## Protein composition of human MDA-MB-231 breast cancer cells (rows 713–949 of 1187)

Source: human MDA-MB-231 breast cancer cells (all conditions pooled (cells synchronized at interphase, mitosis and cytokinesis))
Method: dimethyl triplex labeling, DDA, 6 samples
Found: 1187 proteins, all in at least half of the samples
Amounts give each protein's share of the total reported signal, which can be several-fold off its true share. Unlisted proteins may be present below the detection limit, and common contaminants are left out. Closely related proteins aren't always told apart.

Ubiquitin carboxyl-terminal hydrolase 49 (USP49) — 94 ppm, detected in 3 of 6
Cleavage and polyadenylation specificity factor subunit 5 (NUDT21) — 93 ppm
Protein AHNAK2 (AHNAK2) — 93 ppm
Eukaryotic translation initiation factor 2A (EIF2A) — 93 ppm
ATP-dependent RNA helicase DDX1 (DDX1) — 93 ppm
Vigilin (HDLBP) — 92 ppm
Dolichyl-diphosphooligosaccharide--protein glycosyltransferase 48 kDa subunit (DDOST) — 92 ppm
U5 small nuclear ribonucleoprotein 200 kDa helicase (SNRNP200) — 92 ppm
S-phase kinase-associated protein 1 (SKP1) — 92 ppm, detected in 4 of 6
Intercellular adhesion molecule 1 (ICAM1) — 92 ppm
Adapter SH3BGRL (SH3BGRL) — 91 ppm
Annexin A11 (ANXA11) — 91 ppm
RNA-binding protein EWS (EWSR1) — 91 ppm
DnaJ homolog subfamily A member 1 (DNAJA1) — 91 ppm
Dynactin subunit 1 (DCTN1) — 90 ppm
Splicing factor 1 (SF1) — 90 ppm
Protein FAM50A (FAM50A) — 90 ppm
Chloride intracellular channel protein 4 (CLIC4) — 90 ppm
Pre-mRNA-processing-splicing factor 8 (PRPF8) — 89 ppm
Hydroxyacyl-coenzyme A dehydrogenase, mitochondrial (HADH) — 89 ppm
Serrate RNA effector molecule homolog (SRRT) — 89 ppm
Endoplasmic reticulum resident protein 44 (ERP44) — 89 ppm
Sorting nexin-2 (SNX2) — 88 ppm
Rho GTPase-activating protein 1 (ARHGAP1) — 88 ppm
Dynamin-2 (DNM2) — 88 ppm
Nucleolar and coiled-body phosphoprotein 1 (NOLC1) — 87 ppm
Condensin complex subunit 3 (NCAPG) — 87 ppm
TATA-binding protein-associated factor 2N (TAF15) — 87 ppm
Splicing factor 3B subunit 3 (SF3B3) — 87 ppm
Calretinin (CALB2) — 86 ppm
Stalled ribosome sensor GCN1 (GCN1) — 86 ppm
Protocadherin Fat 2 (FAT2) — 86 ppm
Peptidyl-prolyl cis-trans isomerase FKBP3 (FKBP3) — 85 ppm
Cystatin-B (CSTB) — 85 ppm
Heterogeneous nuclear ribonucleoprotein Q (SYNCRIP) — 85 ppm
Activated RNA polymerase II transcriptional coactivator p15 (SUB1) — 84 ppm
FACT complex subunit SSRP1 (SSRP1) — 84 ppm
Ephrin type-A receptor 2 (EPHA2) — 83 ppm
Tubulin-folding cofactor B (TBCB) — 83 ppm
U6 snRNA-associated Sm-like protein LSm8 (LSM8) — 82 ppm
Splicing factor 3A subunit 3 (SF3A3) — 81 ppm
Tight junction protein 2 (TJP2) — 81 ppm
DNA topoisomerase 2-alpha (TOP2A) — 81 ppm
Poly(U)-binding-splicing factor PUF60 (PUF60) — 81 ppm
Alcohol dehydrogenase class-3 (ADH5) — 80 ppm
Adenylate kinase isoenzyme 1 (AK1) — 80 ppm
Amino acid transporter heavy chain SLC3A2 (SLC3A2) — 80 ppm, detected in 5 of 6
DNA topoisomerase 1 (TOP1) — 80 ppm
Serine/threonine-protein kinase OSR1 (OXSR1) — 80 ppm, detected in 5 of 6
Glutamine--fructose-6-phosphate aminotransferase [isomerizing] 1 (GFPT1) — 79 ppm
Inositol monophosphatase 1 (IMPA1) — 79 ppm
Uridine 5'-monophosphate synthase (UMPS) — 79 ppm
Heterogeneous nuclear ribonucleoprotein U-like protein 1 (HNRNPUL1) — 79 ppm
Lysine--tRNA ligase (KARS1) — 79 ppm
Alpha-soluble NSF attachment protein (NAPA) — 79 ppm
Serine/arginine-rich splicing factor 6 (SRSF6) — 78 ppm
Ubiquitin carboxyl-terminal hydrolase isozyme L3 (UCHL3) — 77 ppm
Rap1 GTPase-GDP dissociation stimulator 1 (RAP1GDS1) — 77 ppm
Leucine--tRNA ligase, cytoplasmic (LARS1) — 77 ppm, detected in 5 of 6
Pyruvate dehydrogenase E1 component subunit beta, mitochondrial (PDHB) — 77 ppm
RNA-binding protein 3 (RBM3) — 77 ppm
Nucleoredoxin (NXN) — 76 ppm
Eukaryotic translation initiation factor 3 subunit H (EIF3H) — 76 ppm
Leukocyte surface antigen CD47 (CD47) — 76 ppm, detected in 4 of 6
Small glutamine-rich tetratricopeptide repeat-containing protein alpha (SGTA) — 75 ppm
Xaa-Pro dipeptidase (PEPD) — 75 ppm
Syntenin-1 (SDCBP) — 75 ppm
ATP-dependent RNA helicase DDX39A (DDX39A) — 75 ppm
Phosphatidylinositol-binding clathrin assembly protein (PICALM) — 74 ppm
Serine/threonine-protein phosphatase 5 (PPP5C) — 74 ppm, detected in 4 of 6
Methionine aminopeptidase 2 (METAP2) — 74 ppm
RNA-splicing ligase RtcB homolog (RTCB) — 74 ppm
26S proteasome non-ATPase regulatory subunit 7 (PSMD7) — 73 ppm
Dual specificity protein phosphatase 3 (DUSP3) — 73 ppm
Glucosamine-6-phosphate deaminase 1 (GNPDA1) — 73 ppm
Protein transport protein Sec31A (SEC31A) — 72 ppm, detected in 5 of 6
Adenylate kinase 2, mitochondrial (AK2) — 72 ppm
Single-stranded DNA-binding protein, mitochondrial (SSBP1) — 71 ppm, detected in 4 of 6
Superoxide dismutase [Mn], mitochondrial (SOD2) — 71 ppm
CCHC-type zinc finger nucleic acid binding protein (CNBP) — 70 ppm
Methionine--tRNA ligase, cytoplasmic (MARS1) — 70 ppm
Syntaxin-7 (STX7) — 69 ppm
Alanine--tRNA ligase, cytoplasmic (AARS1) — 69 ppm
Mitochondrial carrier homolog 2 (MTCH2) — 69 ppm
Ras-related protein R-Ras (RRAS) — 69 ppm
Nucleolysin TIAR (TIAL1) — 69 ppm
Cofilin-2 (CFL2) — 68 ppm, detected in 3 of 6
Biliverdin reductase A (BLVRA) — 68 ppm
Prolyl 3-hydroxylase 1 (P3H1) — 68 ppm
V-type proton ATPase subunit C 1 (ATP6V1C1) — 68 ppm
Regulation of nuclear pre-mRNA domain-containing protein 1B (RPRD1B) — 67 ppm
Omega-amidase NIT2 (NIT2) — 67 ppm
Ubiquitin-conjugating enzyme E2 L3 (UBE2L3) — 66 ppm
Protein transport protein Sec23B (SEC23B) — 66 ppm
26S proteasome non-ATPase regulatory subunit 10 (PSMD10) — 66 ppm
Galectin-3-binding protein (LGALS3BP) — 65 ppm
Lysosomal protective protein (CTSA) — 64 ppm
Glycogen phosphorylase, liver form (PYGL) — 64 ppm
Interleukin-18 (IL18) — 64 ppm
Prefoldin subunit 5 (PFDN5) — 64 ppm
Neutral amino acid transporter B(0) (SLC1A5) — 64 ppm, detected in 5 of 6
Actin-like protein 6A (ACTL6A) — 64 ppm
Dihydrolipoyllysine-residue succinyltransferase component of 2-oxoglutarate dehydrogenase complex, mitochondrial (DLST) — 64 ppm
DnaJ homolog subfamily C member 7 (DNAJC7) — 63 ppm
Anillin (ANLN) — 63 ppm
26S proteasome non-ATPase regulatory subunit 8 (PSMD8) — 63 ppm
Ras-related protein Rab-10 (RAB10) — 63 ppm
ATP synthase F(1) complex subunit gamma, mitochondrial (ATP5F1C) — 63 ppm
Mitochondrial import receptor subunit TOM34 (TOMM34) — 62 ppm
Dynamin-1-like protein (DNM1L) — 62 ppm
Heat shock 70 kDa protein 4L (HSPA4L) — 62 ppm
Structural maintenance of chromosomes protein 4 (SMC4) — 62 ppm
Tyrosine--tRNA ligase, cytoplasmic (YARS1) — 62 ppm
Protein SEC13 homolog (SEC13) — 62 ppm
Histone H1.0 (H1-0) — 62 ppm
Caveolae-associated protein 3 (CAVIN3) — 61 ppm
V-type proton ATPase subunit B, brain isoform (ATP6V1B2) — 60 ppm
Condensin complex subunit 2 (NCAPH) — 60 ppm
Ras-related protein Rab-14 (RAB14) — 60 ppm
Microtubule-associated protein 1B (MAP1B) — 60 ppm
BAG family molecular chaperone regulator 2 (BAG2) — 60 ppm
Acylamino-acid-releasing enzyme (APEH) — 60 ppm
Aminopeptidase B (RNPEP) — 60 ppm
GDP-fucose protein O-fucosyltransferase 1 (POFUT1) — 60 ppm
Putative hydrolase DDAH2 (DDAH2) — 60 ppm
Adipocyte plasma membrane-associated protein (APMAP) — 60 ppm
Extended synaptotagmin-1 (ESYT1) — 59 ppm
Caldesmon (CALD1) — 59 ppm
Leucine-rich repeat-containing protein 47 (LRRC47) — 59 ppm
Coatomer subunit epsilon (COPE) — 58 ppm
Polyadenylate-binding protein 4 (PABPC4) — 58 ppm, detected in 4 of 6
Ornithine aminotransferase, mitochondrial (OAT) — 58 ppm
RNA-binding protein 8A (RBM8A) — 58 ppm
NudC domain-containing protein 2 (NUDCD2) — 58 ppm
Nucleolar protein 58 (NOP58) — 57 ppm, detected in 4 of 6
Dipeptidyl peptidase 9 (DPP9) — 57 ppm
Vasodilator-stimulated phosphoprotein (VASP) — 57 ppm
BAG family molecular chaperone regulator 3 (BAG3) — 56 ppm
Endophilin-B1 (SH3GLB1) — 56 ppm
DnaJ homolog subfamily C member 9 (DNAJC9) — 56 ppm
U6 snRNA-associated Sm-like protein LSm2 (LSM2) — 56 ppm
CD9 antigen (CD9) — 56 ppm
RNA-binding protein RO60 (RO60) — 56 ppm
Membrane-bound acylglycerophosphatidylinositol O-acyltransferase MBOAT7 (MBOAT7) — 56 ppm, detected in 3 of 6
Methionine adenosyltransferase 2 subunit beta (MAT2B) — 55 ppm
Regulator of nonsense transcripts 1 (UPF1) — 55 ppm
Apoptosis-inducing factor 1, mitochondrial (AIFM1) — 55 ppm
Malignant T-cell-amplified sequence 1 (MCTS1) — 54 ppm
Ribosome maturation protein SBDS (SBDS) — 54 ppm
N-alpha-acetyltransferase 15, NatA auxiliary subunit (NAA15) — 54 ppm, detected in 3 of 6
Glutathione reductase, mitochondrial (GSR) — 54 ppm
Adenosylhomocysteinase 3 (AHCYL2/AHCYL1) — 54 ppm
Probable ATP-dependent RNA helicase DDX46 (DDX46) — 54 ppm
Glycylpeptide N-tetradecanoyltransferase 1 (NMT1) — 54 ppm, detected in 3 of 6
Aldo-keto reductase family 1 member A1 (AKR1A1) — 54 ppm, detected in 3 of 6
Cleavage stimulation factor subunit 2 (CSTF2) — 54 ppm, detected in 4 of 6
Glutamate--cysteine ligase regulatory subunit (GCLM) — 54 ppm
Eukaryotic translation initiation factor 5B (EIF5B) — 54 ppm
Monocarboxylate transporter 4 (SLC16A3) — 54 ppm, detected in 3 of 6
Nucleoprotein TPR (TPR) — 53 ppm, detected in 3 of 6
Heterogeneous nuclear ribonucleoprotein H2 (HNRNPH2) — 53 ppm
Nuclear pore complex protein Nup214 (NUP214) — 53 ppm
Cation-independent mannose-6-phosphate receptor (IGF2R) — 53 ppm
Neutral cholesterol ester hydrolase 1 (NCEH1) — 52 ppm
Eukaryotic translation initiation factor 3 subunit G (EIF3G) — 52 ppm
Eukaryotic translation initiation factor 1A, X-chromosomal (EIF1AX/EIF1AY) — 52 ppm
Ras-related protein Rab-21 (RAB21) — 52 ppm
Cysteine and glycine-rich protein 2 (CSRP2) — 52 ppm
Thimet oligopeptidase (THOP1) — 51 ppm
Cytochrome c oxidase subunit 7A2, mitochondrial (COX7A2) — 51 ppm
Microtubule-associated protein 1 light chain 3 beta (MAP1LC3B/MAP1LC3B2) — 51 ppm
Ubiquitin-conjugating enzyme E2 K (UBE2K) — 51 ppm
Translocon-associated protein subunit delta (SSR4) — 51 ppm
Phenylalanine--tRNA ligase beta subunit (FARSB) — 51 ppm
NudC domain-containing protein 1 (NUDCD1) — 51 ppm
Bifunctional 3'-phosphoadenosine 5'-phosphosulfate synthase 2 (PAPSS2) — 50 ppm
5'-3' exoribonuclease 2 (XRN2) — 50 ppm
Nucleolar RNA helicase 2 (DDX21) — 50 ppm, detected in 5 of 6
Protein NDRG1 (NDRG1) — 50 ppm
Rho-related GTP-binding protein RhoG (RHOG) — 50 ppm
Acyl-coenzyme A thioesterase 9, mitochondrial (ACOT9) — 50 ppm
Band 4.1-like protein 2 (EPB41L2) — 49 ppm
Radixin (RDX) — 49 ppm, detected in 5 of 6
Protein flightless-1 homolog (FLII) — 48 ppm
Cytoplasmic FMR1-interacting protein 1 (CYFIP1/CYFIP2) — 48 ppm
NADH dehydrogenase [ubiquinone] 1 alpha subcomplex subunit 5 (NDUFA5) — 48 ppm
EH domain-containing protein 2 (EHD2) — 48 ppm
RNA-binding protein 14 (RBM14) — 48 ppm
Glyoxylate reductase/hydroxypyruvate reductase (GRHPR) — 48 ppm, detected in 4 of 6
Tropomodulin-3 (TMOD3) — 48 ppm
Thioredoxin-related transmembrane protein 1 (TMX1) — 48 ppm
Elongin-C (ELOC) — 48 ppm
Complement component 1 Q subcomponent-binding protein, mitochondrial (C1QBP) — 48 ppm
Nuclear receptor-binding protein (NRBP1) — 47 ppm
Far upstream element-binding protein 3 (FUBP3) — 47 ppm
Switch-associated protein 70 (SWAP70) — 47 ppm
Chaperone Ric-8A (RIC8A) — 47 ppm
U4/U6 small nuclear ribonucleoprotein Prp4 (PRPF4) — 47 ppm
26S proteasome non-ATPase regulatory subunit 9 (PSMD9) — 46 ppm
Serine/threonine-protein kinase 24 (STK24/STK26/STK25) — 46 ppm, detected in 3 of 6
Tyrosine-protein phosphatase non-receptor type 1 (PTPN1) — 46 ppm, detected in 3 of 6
Protein diaphanous homolog 1 (DIAPH1) — 46 ppm
Serine/threonine-protein phosphatase 2A 55 kDa regulatory subunit B alpha isoform (PPP2R2A/PPP2R2D) — 46 ppm
Large ribosomal subunit protein bL12m (MRPL12) — 45 ppm
DnaJ homolog subfamily B member 11 (DNAJB11) — 44 ppm
Cullin-4B (CUL4B/CUL4A) — 44 ppm
Bleomycin hydrolase (BLMH) — 44 ppm, detected in 3 of 6
ATPase GET3 (GET3) — 44 ppm
Cytochrome c oxidase subunit 2 (MT-CO2) — 44 ppm
26S proteasome non-ATPase regulatory subunit 12 (PSMD12) — 44 ppm
AP-3 complex subunit beta-1 (AP3B1) — 44 ppm, detected in 4 of 6
Jupiter microtubule associated homolog 2 (JPT2) — 43 ppm
Tumor protein D52 (TPD52) — 43 ppm
Glutathione S-transferase Mu 3 (GSTM3) — 43 ppm, detected in 3 of 6
CTP synthase 1 (CTPS1) — 43 ppm, detected in 3 of 6
CYFIP-related Rac1 interactor B (CYRIB) — 43 ppm
Translin (TSN) — 43 ppm
SUMO-activating enzyme subunit 2 (UBA2) — 43 ppm
Early endosome antigen 1 (EEA1) — 43 ppm
Sodium/potassium-transporting ATPase subunit beta-1 (ATP1B1) — 42 ppm
Drebrin-like protein (DBNL) — 42 ppm
Sorting nexin-5 (SNX5) — 42 ppm
Ras-related protein Rab-18 (RAB18) — 42 ppm, detected in 3 of 6
Adenosine kinase (ADK) — 42 ppm
Bifunctional 3'-phosphoadenosine 5'-phosphosulfate synthase 1 (PAPSS1) — 42 ppm, detected in 4 of 6
Endothelial differentiation-related factor 1 (EDF1) — 42 ppm, detected in 3 of 6
RNA-binding protein 39 (RBM39) — 42 ppm
Interferon-induced protein with tetratricopeptide repeats 3 (IFIT3) — 42 ppm
Serine/arginine-rich splicing factor 11 (SRSF11) — 41 ppm, detected in 3 of 6
Nuclear mitotic apparatus protein 1 (NUMA1) — 41 ppm
Eukaryotic translation initiation factor 4 gamma 2 (EIF4G2) — 41 ppm, detected in 4 of 6
Splicing factor 3B subunit 1 (SF3B1) — 41 ppm
Ubiquilin-1 (UBQLN1/UBQLN4) — 41 ppm
V-type proton ATPase subunit E 1 (ATP6V1E1/ATP6V1E2) — 41 ppm, detected in 4 of 6
Stomatin-like protein 2, mitochondrial (STOML2) — 41 ppm
Epidermal growth factor receptor kinase substrate 8-like protein 2 (EPS8L2) — 40 ppm, detected in 3 of 6
Transformer-2 protein homolog beta (TRA2B) — 40 ppm